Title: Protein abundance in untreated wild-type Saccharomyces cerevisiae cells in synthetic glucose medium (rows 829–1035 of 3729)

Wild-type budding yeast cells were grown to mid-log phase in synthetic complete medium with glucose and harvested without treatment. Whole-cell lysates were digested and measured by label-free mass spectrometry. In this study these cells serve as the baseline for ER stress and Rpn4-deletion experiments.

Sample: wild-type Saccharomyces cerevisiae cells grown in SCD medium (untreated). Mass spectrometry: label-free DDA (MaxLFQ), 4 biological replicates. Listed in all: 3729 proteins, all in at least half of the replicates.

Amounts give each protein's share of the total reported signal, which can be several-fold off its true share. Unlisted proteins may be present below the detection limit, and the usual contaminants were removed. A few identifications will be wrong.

829. YDL086W – Putative carboxymethylenebutenolidase — 94 ppm
830. PRO1 – Glutamate 5-kinase — 93 ppm
831. YPT52 – GTP-binding protein YPT52 — 93 ppm
832. CDC39 – General negative regulator of transcription subunit 1 — 93 ppm
833. UTP9 – U3 small nucleolar RNA-associated protein 9 — 93 ppm
834. MEU1 – S-methyl-5'-thioadenosine phosphorylase — 93 ppm
835. MNN9 – Mannan polymerase complexes subunit MNN9 — 93 ppm
836. SLA1 – Actin cytoskeleton-regulatory complex protein SLA1 — 92 ppm
837. PIM1 – Lon protease homolog, mitochondrial — 92 ppm
838. YKL033W-A – Probable pseudouridine-5'-phosphatase YKL033W-A — 92 ppm
839. SYP1 – Suppressor of yeast profilin deletion — 92 ppm
840. SPN1 – Transcription factor SPN1 — 92 ppm
841. EMC1 – ER membrane protein complex subunit 1 — 91 ppm
842. NMA111 – Pro-apoptotic serine protease NMA111 — 91 ppm
843. GLO3 – ADP-ribosylation factor GTPase-activating protein GLO3 — 91 ppm
844. TMA22 – Translation machinery-associated protein 22 — 91 ppm
845. SEC16 – COPII coat assembly protein SEC16 — 90 ppm
846. SEC61 – Protein transport protein SEC61 — 90 ppm
847. RPO26 – DNA-directed RNA polymerases I, II, and III subunit RPABC2 — 90 ppm
848. PUS1 – tRNA pseudouridine synthase 1 — 90 ppm
849. SEC7 – ADP-ribosylation factor guanine nucleotide-exchange factor SEC7 — 89 ppm
850. ZRC1 – Vacuolar zinc transporter ZRC1 — 89 ppm
851. TOS1 – Probable circularly permuted 1,3-beta-glucanase TOS1 — 89 ppm
852. SRP101 – Signal recognition particle receptor subunit alpha homolog — 89 ppm
853. VPS21 – Vacuolar protein sorting-associated protein 21 — 89 ppm
854. SEC28 – Coatomer subunit epsilon — 89 ppm
855. SFB3 – SED5-binding protein 3 — 89 ppm
856. DLD2 – D-2-hydroxyglutarate--pyruvate transhydrogenase DLD2 — 89 ppm
857. HXT3 – Low-affinity glucose transporter HXT3 — 89 ppm
858. NOP10 – H/ACA ribonucleoprotein complex subunit NOP10 — 89 ppm
859. SOF1 – Protein SOF1 — 88 ppm
860. MAP2 – Methionine aminopeptidase 2 — 88 ppm
861. RPE1 – Ribulose-phosphate 3-epimerase — 88 ppm
862. VMA8 – V-type proton ATPase subunit D — 88 ppm
863. PUF6 – Pumilio homology domain family member 6 — 88 ppm
864. CHS5 – Chitin biosynthesis protein CHS5 — 87 ppm
865. DPL1 – Sphingosine-1-phosphate lyase — 87 ppm
866. PRC1 – Carboxypeptidase Y — 87 ppm
867. LHS1 – Heat shock protein 70 homolog LHS1 — 87 ppm
868. YOL098C – Uncharacterized protein YOL098C — 87 ppm
869. GBP2 – Serine/arginine (SR)-type shuttling mRNA binding protein GBP2 — 87 ppm
870. SCW4 – Probable family 17 glucosidase SCW4 — 87 ppm
871. MAS2 – Mitochondrial-processing peptidase subunit alpha — 87 ppm
872. YME1 – Mitochondrial inner membrane i-AAA protease supercomplex subunit YME1 — 87 ppm
873. IST2 – Increased sodium tolerance protein 2 — 86 ppm
874. NOB1 – 20S-pre-rRNA D-site endonuclease NOB1 — 86 ppm
875. LCB2 – Serine palmitoyltransferase 2 — 85 ppm
876. MAM33 – Mitochondrial acidic protein MAM33 — 85 ppm
877. YMR027W – Damage-control phosphatase YMR027W — 85 ppm
878. ELP3 – Elongator complex protein 3 — 85 ppm
879. CAP2 – F-actin-capping protein subunit beta — 85 ppm
880. DRE2 – Fe-S cluster assembly protein DRE2 — 85 ppm
881. BDH1 – (R,R)-butanediol dehydrogenase — 85 ppm
882. UTP15 – U3 small nucleolar RNA-associated protein 15 — 85 ppm
883. RET3 – Coatomer subunit zeta — 85 ppm
884. MRD1 – Multiple RNA-binding domain-containing protein 1 — 85 ppm
885. MNN2 – Alpha-1,2-mannosyltransferase MNN2 — 84 ppm
886. PGA3 – Plasma membrane-associated coenzyme Q6 reductase PGA3 — 84 ppm
887. YOL057W – Probable dipeptidyl peptidase 3 — 84 ppm
888. MCR1 – NADH-cytochrome b5 reductase 2 — 84 ppm
889. REB1 – DNA-binding protein REB1 — 84 ppm
890. LSG1 – Large subunit GTPase 1 — 83 ppm
891. PNP1 – Purine nucleoside phosphorylase — 83 ppm
892. RAP1 – DNA-binding protein RAP1 — 83 ppm
893. KRE6 – Beta-glucan synthesis-associated protein KRE6 — 83 ppm
894. NOP9 – Nucleolar protein 9 — 83 ppm
895. RPB5 – DNA-directed RNA polymerases I, II, and III subunit RPABC1 — 82 ppm
896. NCR1 – NPC intracellular sterol transporter 1-related protein 1 — 82 ppm
897. NFU1 – NifU-like protein, mitochondrial — 82 ppm
898. TIF4632 – Eukaryotic initiation factor 4F subunit p130 — 82 ppm
899. HRP1 – Nuclear polyadenylated RNA-binding protein 4 — 81 ppm
900. NHP6A – Non-histone chromosomal protein 6A — 81 ppm
901. KGD2 – Dihydrolipoyllysine-residue succinyltransferase component of 2-oxoglutarate dehydrogenase complex, mitochondrial — 81 ppm
902. TCB2 – Tricalbin-2 — 80 ppm
903. TMA20 – Translation machinery-associated protein 20 — 80 ppm
904. CSE1 – Importin alpha re-exporter — 80 ppm
905. TIM11 – ATP synthase subunit e, mitochondrial — 80 ppm
906. NAM7 – ATP-dependent helicase NAM7 — 80 ppm
907. CAF20 – Cap-associated protein CAF20 — 80 ppm
908. PUS7 – Multisubstrate pseudouridine synthase 7 — 80 ppm
909. TSR1 – Ribosome biogenesis protein TSR1 — 80 ppm
910. PAT1 – Deadenylation-dependent mRNA-decapping factor PAT1 — 80 ppm
911. PBI2 – Protease B inhibitor 2 — 79 ppm
912. ERB1 – Ribosome biogenesis protein ERB1 — 79 ppm
913. POM152 – Nucleoporin POM152 — 79 ppm
914. UTR2 – Congo red hypersensitive protein 2 — 79 ppm
915. DUT1 – Deoxyuridine 5'-triphosphate nucleotidohydrolase — 79 ppm
916. COX12 – Cytochrome c oxidase subunit 12, mitochondrial — 78 ppm
917. FPR2 – Peptidyl-prolyl cis-trans isomerase FPR2 — 78 ppm
918. PRE1 – Proteasome subunit beta type-4 — 78 ppm
919. GAS5 – 1,3-beta-glucanosyltransferase GAS5 — 78 ppm
920. YBR085C-A – Uncharacterized protein YBR085C-A — 78 ppm
921. HSP12 – 12 kDa heat shock protein — 78 ppm
922. URB1 – Nucleolar pre-ribosomal-associated protein 1 — 78 ppm
923. VIP1 – Inositol hexakisphosphate and diphosphoinositol-pentakisphosphate kinase — 77 ppm
924. RPO31 – DNA-directed RNA polymerase III subunit RPC1 — 77 ppm
925. YJL055W – LOG family protein YJL055W — 77 ppm
926. CYM1 – Presequence protease, mitochondrial — 77 ppm
927. UTP20 – U3 small nucleolar RNA-associated protein 20 — 77 ppm
928. UTP13 – U3 small nucleolar RNA-associated protein 13 — 77 ppm
929. SSH1 – Sec sixty-one protein homolog — 77 ppm
930. NIP7 – 60S ribosome subunit biogenesis protein NIP7 — 77 ppm
931. CDC28 – Cyclin-dependent kinase 1 — 76 ppm
932. ERG8 – Phosphomevalonate kinase — 76 ppm
933. SCD6 – Protein SCD6 — 76 ppm
934. POB3 – FACT complex subunit POB3 — 76 ppm
935. TRP4 – Anthranilate phosphoribosyltransferase — 76 ppm
936. ELP2 – Elongator complex protein 2 — 76 ppm
937. KRE2 – Glycolipid 2-alpha-mannosyltransferase — 76 ppm
938. RRP9 – Ribosomal RNA-processing protein 9 — 76 ppm
939. GCD6 – Translation initiation factor eIF2B subunit epsilon — 75 ppm
940. LEU9 – 2-isopropylmalate synthase 2, mitochondrial — 75 ppm
941. GRX2 – Glutaredoxin-2 — 75 ppm
942. ARC15 – Actin-related protein 2/3 complex subunit 5 — 75 ppm
943. REE1 – Regulation of enolase protein 1 — 75 ppm
944. GAR1 – H/ACA ribonucleoprotein complex subunit GAR1 — 75 ppm
945. TMA46 – Translation machinery-associated protein 46 — 75 ppm
946. TMA108 – Protein TMA108 — 75 ppm
947. MET7 – Folylpolyglutamate synthase — 75 ppm
948. NAB2 – Nuclear polyadenylated RNA-binding protein NAB2 — 74 ppm
949. FES1 – Hsp70 nucleotide exchange factor FES1 — 74 ppm
950. SPE2 – S-adenosylmethionine decarboxylase proenzyme — 74 ppm
951. NSA2 – Ribosome biogenesis protein NSA2 — 74 ppm
952. RPB8 – DNA-directed RNA polymerases I, II, and III subunit RPABC3 — 74 ppm
953. STO1 – Nuclear cap-binding protein complex subunit 1 — 74 ppm
954. SLT2 – Mitogen-activated protein kinase SLT2/MPK1 — 74 ppm
955. MNN5 – Alpha-1,2-mannosyltransferase MNN5 — 74 ppm
956. PWP2 – Periodic tryptophan protein 2 — 74 ppm
957. PAN5 – 2-dehydropantoate 2-reductase — 73 ppm
958. PRE2 – Proteasome subunit beta type-5 — 73 ppm
959. BRO1 – Vacuolar-sorting protein BRO1 — 73 ppm
960. YLH47 – LETM1 domain-containing protein YLH47, mitochondrial — 73 ppm
961. ERG12 – Mevalonate kinase — 73 ppm
962. AMD1 – AMP deaminase — 73 ppm
963. CIR2 – Probable electron transfer flavoprotein-ubiquinone oxidoreductase, mitochondrial — 73 ppm
964. ALB1 – Ribosome biogenesis protein ALB1 — 73 ppm
965. DJP1 – DnaJ-like protein 1 — 73 ppm
966. TUM1 – Thiosulfate sulfurtransferase TUM1 — 73 ppm
967. PMT4 – Dolichyl-phosphate-mannose--protein mannosyltransferase 4 — 73 ppm
968. APE4 – Aspartyl aminopeptidase 4 — 72 ppm
969. PHB2 – Prohibitin-2 — 72 ppm
970. ELO3 – Fatty acid elongase 3 — 72 ppm
971. RTG2 – Retrograde regulation protein 2 — 72 ppm
972. MNN11 – Probable alpha-1,6-mannosyltransferase MNN11 — 72 ppm
973. TPS3 – Trehalose synthase complex regulatory subunit TPS3 — 71 ppm
974. TRM2 – tRNA (uracil(54)-C(5))-methyltransferase — 71 ppm
975. BRE5 – UBP3-associated protein BRE5 — 71 ppm
976. RRS1 – Regulator of ribosome biosynthesis — 71 ppm
977. CDC11 – Cell division control protein 11 — 71 ppm
978. ETR1 – Enoyl-[acyl-carrier-protein] reductase, mitochondrial — 71 ppm
979. HEM15 – Ferrochelatase, mitochondrial — 71 ppm
980. TPS2 – Trehalose-phosphatase — 70 ppm
981. FET3 – Iron transport multicopper oxidase FET3 — 70 ppm
982. YPK1 – Serine/threonine-protein kinase YPK1 — 70 ppm
983. QNS1 – Glutamine-dependent NAD(+) synthetase — 70 ppm
984. SEC66 – Translocation protein SEC66 — 70 ppm
985. VTC2 – Vacuolar transporter chaperone complex subunit 2 — 70 ppm
986. MAK21 – Ribosome biogenesis protein MAK21 — 70 ppm
987. NIT3 – Omega-amidase NIT3 — 69 ppm
988. MYO5 – Myosin-5 — 69 ppm
989. PRI1 – DNA primase small subunit — 69 ppm
990. LSM12 – Protein LSM12 — 69 ppm
991. MSC7 – Putative aldehyde dehydrogenase-like protein YHR039C — 69 ppm
992. GET4 – Golgi to ER traffic protein 4 — 69 ppm
993. YCF1 – Metal resistance protein YCF1 — 69 ppm
994. ERV46 – ER-derived vesicles protein ERV46 — 68 ppm
995. SHS1 – Seventh homolog of septin 1 — 68 ppm
996. HEM1 – 5-aminolevulinate synthase, mitochondrial — 68 ppm
997. ARC18 – Actin-related protein 2/3 complex subunit 3 — 68 ppm
998. DIS3 – Exosome complex exonuclease DIS3 — 68 ppm
999. SSO1 – Protein SSO1 — 68 ppm
1000. DOA1 – Protein DOA1 — 68 ppm
1001. XPT1 – Xanthine phosphoribosyltransferase 1 — 68 ppm
1002. BFR2 – Protein BFR2 — 68 ppm
1003. GIM5 – Prefoldin subunit 5 — 68 ppm
1004. RPA43 – DNA-directed RNA polymerase I subunit RPA43 — 67 ppm
1005. CAP1 – F-actin-capping protein subunit alpha — 67 ppm
1006. GSH2 – Glutathione synthetase GSH2 — 67 ppm
1007. QCR6 – Cytochrome b-c1 complex subunit 6, mitochondrial — 67 ppm
1008. NIC96 – Nucleoporin NIC96 — 67 ppm
1009. ROK1 – ATP-dependent RNA helicase ROK1 — 67 ppm
1010. ATP15 – ATP synthase subunit epsilon, mitochondrial — 66 ppm
1011. YMR074C – Uncharacterized protein YMR074C — 66 ppm
1012. YGR130C – Uncharacterized protein YGR130C — 66 ppm
1013. ADE8 – Phosphoribosylglycinamide formyltransferase — 66 ppm
1014. NSA1 – Ribosome biogenesis protein NSA1 — 66 ppm
1015. EFM5 – Protein-lysine N-methyltransferase EFM5 — 66 ppm
1016. VPS13 – Intermembrane lipid transfer protein VPS13 — 66 ppm
1017. MCY1 – Putative mitochondrial cysteine synthase — 65 ppm
1018. MIA40 – Mitochondrial intermembrane space import and assembly protein 40 — 65 ppm
1019. SNF1 – Carbon catabolite-derepressing protein kinase — 65 ppm
1020. RIX1 – Pre-rRNA-processing protein RIX1 — 65 ppm
1021. ACH1 – Acetyl-CoA hydrolase — 65 ppm
1022. MAK11 – Protein MAK11 — 65 ppm
1023. SFH5 – Phosphatidylinositol transfer protein SFH5 — 65 ppm
1024. NHP6B – Non-histone chromosomal protein 6B — 65 ppm
1025. SKP1 – Suppressor of kinetochore protein 1 — 64 ppm
1026. ARD1 – N-terminal acetyltransferase A complex catalytic subunit ARD1 — 64 ppm
1027. GNP1 – High-affinity glutamine permease — 64 ppm
1028. RFA2 – Replication factor A protein 2 — 64 ppm
1029. PMR1 – Calcium-transporting ATPase 1 — 64 ppm
1030. PHO3 – Constitutive acid phosphatase — 64 ppm
1031. HHO1 – Histone H1 — 64 ppm
1032. SEN1 – Helicase SEN1 — 64 ppm
1033. BNA1 – 3-hydroxyanthranilate 3,4-dioxygenase — 64 ppm
1034. DCS1 – m7GpppX diphosphatase — 64 ppm
1035. NPA3 – GPN-loop GTPase 1 — 64 ppm